## CLDN3 (Claudin-3) in Bos taurus

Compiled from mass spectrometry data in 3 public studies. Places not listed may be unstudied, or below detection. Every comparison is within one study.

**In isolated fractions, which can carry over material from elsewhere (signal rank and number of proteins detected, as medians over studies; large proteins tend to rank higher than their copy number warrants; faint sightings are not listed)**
seminal plasma, extracellular vesicles | #190 of 1800 (1 study)
milk, extracellular vesicles | #140 of 500 (1 study)
uterine fluid, extracellular vesicles | #350 of 2100 (1 study)